## Soluble proteome of Saccharomyces cerevisiae after 30 min at 37 °C versus 25 °C

Yeast growing at 25 °C was shifted to 37 °C for 30 minutes, and the soluble fraction of the cell lysate was compared with that of cells kept at 25 °C. Mild heat induces chaperones and stress-protective metabolism through Hsf1 and Msn2/Msn4.

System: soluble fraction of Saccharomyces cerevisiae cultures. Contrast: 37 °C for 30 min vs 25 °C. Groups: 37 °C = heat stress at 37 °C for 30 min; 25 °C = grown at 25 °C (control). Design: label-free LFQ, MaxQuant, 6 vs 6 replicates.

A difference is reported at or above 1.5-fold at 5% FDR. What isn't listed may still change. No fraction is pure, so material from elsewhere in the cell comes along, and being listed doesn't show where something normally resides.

Of 2683 proteins tested, 80 were higher and 3 lower in “37 °C” than in “25 °C”.

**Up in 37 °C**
- SSA4 (Heat shock protein SSA4) [P22202] [270×, 6/6 agree]
- RTC3 (Restriction of telomere capping protein 3) [P38804] [21×, 6/6 agree]
- YGR250C (Uncharacterized RNA-binding protein YGR250C) [P53316] [18×, 6/6 agree]
- HXT7 (High-affinity hexose transporter HXT7) [P39004] [17×, 5/5 agree]
- SSA3 (Heat shock protein SSA3) [P09435] [14×, 6/6 agree]
- CTT1 (Catalase T) [P06115] [13×, 6/6 agree]
- SOL4 (6-phosphogluconolactonase 4) [P53315] [11×, 6/6 agree]
- PMT1 (Dolichyl-phosphate-mannose--protein mannosyltransferase 1) [P33775] [11×, 4/4 agree]
- TFS1 (Carboxypeptidase Y inhibitor) [P14306] [8×, 6/6 agree]
- ALD3 (Aldehyde dehydrogenase [NAD(P)+] 2) [P54114] [7.5×, 6/6 agree]
- MSC1 (Meiotic sister chromatid recombination protein 1) [Q03104] [7.2×, 6/6 agree]
- HSP26 (Heat shock protein 26) [P15992] [7.1×, 6/6 agree]
- TSL1 (Trehalose synthase complex regulatory subunit TSL1) [P38427] [6.6×, 6/6 agree]
- YNR034W-A (Uncharacterized protein YNR034W-A) [Q3E841] [6.3×, 6/6 agree]
- PGM2 (Phosphoglucomutase 2) [P37012] [6×, 6/6 agree]
- HSP104 (Heat shock protein 104) [P31539] [5.9×, 6/6 agree]
- HSP78 (Heat shock protein 78, mitochondrial) [P33416] [5.8×, 6/6 agree]
- YBR085C-A (Uncharacterized protein YBR085C-A) [O43137] [5.8×, 6/6 agree]
- GCY1 (Glycerol 2-dehydrogenase (NADP(+))) [P14065] [5.7×, 6/6 agree]
- HSP82 (ATP-dependent molecular chaperone HSP82) [P02829] [5.5×, 6/6 agree]
- GDB1 (Glycogen debranching enzyme) [Q06625] [5.5×, 6/6 agree]
- PHM8 (Phosphate metabolism protein 8) [P40025] [4.7×, 5/5 agree]
- NQM1 (Transaldolase NQM1) [P53228] [4.5×, 6/6 agree]
- HSP42 (Heat shock protein 42) [Q12329] [4.1×, 6/6 agree]
- RGI1 (Respiratory growth induced protein 1) [P40043] [4.1×, 6/6 agree]
- YMR196W (Uncharacterized protein YMR196W) [Q04336] [3.8×, 6/6 agree]
- YRO2 (Protein YRO2) [P38079] [3.6×, 3/3 agree]
- ARO10 (Transaminated amino acid decarboxylase) [Q06408] [3.5×, 6/6 agree]
- GRE3 (NADPH-dependent aldose reductase GRE3) [P38715] [3.3×, 6/6 agree]
- HXK1 (Hexokinase-1) [P04806] [3.3×, 6/6 agree]
- PNC1 (Nicotinamidase) [P53184] [3.1×, 6/6 agree]
- TPS2 (Trehalose-phosphatase) [P31688] [3×, 6/6 agree]
- GPM2 (Phosphoglycerate mutase 2) [Q12008] [3×, 6/6 agree]
- OXR1 (Oxidation resistance protein 1) [Q08952] [3×, 6/6 agree]
- TMA17 (Translation machinery-associated protein 17) [Q12513] [2.9×, 6/6 agree]
- TPS1 (Alpha,alpha-trehalose-phosphate synthase [UDP-forming] 56 kDa subunit) [Q00764] [2.9×, 6/6 agree]
- YMR090W (UPF0659 protein YMR090W) [Q04304] [2.9×, 6/6 agree]
- CPR6 (Peptidyl-prolyl cis-trans isomerase CPR6) [P53691] [2.9×, 6/6 agree]
- GAD1 (Glutamate decarboxylase) [Q04792] [2.9×, 5/6 agree]
- RCN2 (Regulator of calcineurin 2) [Q12044] [2.8×, 6/6 agree]
- YER079W (Uncharacterized protein YER079W) [P40052] [2.7×, 6/6 agree]
- CIT2 (Citrate synthase, peroxisomal) [P08679] [2.7×, 6/6 agree]
- CWP1 (Cell wall protein CWP1) [P28319] [2.7×, 6/6 agree]
- DCS2 (Inactive diphosphatase DCS2) [Q12123] [2.5×, 6/6 agree]
- UGP1 (UTP--glucose-1-phosphate uridylyltransferase) [P32861] [2.5×, 6/6 agree]
- SSA1 (Heat shock protein SSA1) [P10591] [2.5×, 6/6 agree]
- SIS1 (Protein SIS1) [P25294] [2.5×, 6/6 agree]
- GLK1 (Glucokinase-1) [P17709] [2.4×, 6/6 agree]
- HSP150 (Cell wall mannoprotein HSP150) [P32478] [2.4×, 6/6 agree]
- AIM17 (Probable oxidoreductase AIM17) [P23180] [2.4×, 6/6 agree]
- MKC7 (Aspartic proteinase MKC7) [P53379] [2.3×, 5/5 agree]
- GSY2 (Glycogen [starch] synthase isoform 2) [P27472] [2.3×, 5/6 agree]
- SDS24 (Protein SDS24) [P38314] [2.2×, 6/6 agree]
- GPH1 (Glycogen phosphorylase) [P06738] [2.2×, 5/6 agree]
- PYK2 (Pyruvate kinase 2) [P52489] [2.2×, 6/6 agree]
- FES1 (Hsp70 nucleotide exchange factor FES1) [P38260] [2.2×, 6/6 agree]
- SOL1 (6-phosphogluconolactonase-like protein 1) [P50278] [2.1×, 6/6 agree]
- BDH1 ((R,R)-butanediol dehydrogenase) [P39714] [2.1×, 6/6 agree]
- GPD1 (Glycerol-3-phosphate dehydrogenase [NAD(+)] 1) [Q00055] [2.1×, 6/6 agree]
- NTH1 (Cytosolic neutral trehalase) [P32356] [2.1×, 6/6 agree]
- AHA1 (Hsp90 co-chaperone AHA1) [Q12449] [2×, 6/6 agree]
- ARO9 (Aromatic amino acid aminotransferase 2) [P38840] [2×, 6/6 agree]
- YSC84 (Protein YSC84) [P32793] [1.9×, 6/6 agree]
- YBR053C (Uncharacterized protein YBR053C) [P38235] [1.9×, 6/6 agree]
- AYR1 (NADPH-dependent 1-acyldihydroxyacetone phosphate reductase) [P40471] [1.9×, 6/6 agree]
- STI1 (Heat shock protein STI1) [P15705] [1.8×, 6/6 agree]
- APE1 (Vacuolar aminopeptidase 1) [P14904] [1.8×, 6/6 agree]
- GLC3 (1,4-alpha-glucan-branching enzyme) [P32775] [1.8×, 6/6 agree]
- ALD4 (Potassium-activated aldehyde dehydrogenase, mitochondrial) [P46367] [1.8×, 6/6 agree]
- KAR2 (Endoplasmic reticulum chaperone BiP) [P16474] [1.8×, 6/6 agree]
- TDA10 (Probable ATP-dependent kinase TDA10) [P42938] [1.8×, 6/6 agree]
- POR1 (Non-selective voltage-gated ion channel 1) [P04840] [1.6×, 6/6 agree]
- BCY1 (cAMP-dependent protein kinase regulatory subunit) [P07278] [1.6×, 6/6 agree]
- HSP60 (Heat shock protein 60, mitochondrial) [P19882] [1.6×, 6/6 agree]
- HSC82 (ATP-dependent molecular chaperone HSC82) [P15108] [1.6×, 6/6 agree]
- HSP31 (Glutathione-independent glyoxalase HSP31) [Q04432] [1.6×, 6/6 agree]
- YGP1 (Protein YGP1) [P38616] [1.6×, 6/6 agree]
- PRB1 (Cerevisin) [P09232] [1.6×, 6/6 agree]
- YDL124W (NADPH-dependent alpha-keto amide reductase) [Q07551] [1.5×, 6/6 agree]
- HCH1 (Hsp90 co-chaperone HCH1) [P53834] [1.5×, 6/6 agree]

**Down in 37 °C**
- RNH70 (RNA exonuclease 1) [P53331] [3.6×, 6/6 agree]
- RLP7 (Ribosome biogenesis protein RLP7) [P40693] [2.8×, 4/4 agree]
- RMT2 (Protein arginine N-methyltransferase 2) [Q03305] [2.3×, 5/5 agree]

SSA4, the heat-inducible Hsp70, rises the most because it is barely detectable at 25 °C. Several other groups also increase: chaperones (Hsp104, Hsp78, Hsp82, Hsp26, Hsp42, SSA3, SIS1, FES1), the high-affinity glucose transporter HXT7, and enzymes of trehalose and glycogen metabolism. Because this is a soluble fraction, a decrease can mean a protein has aggregated rather than been lost.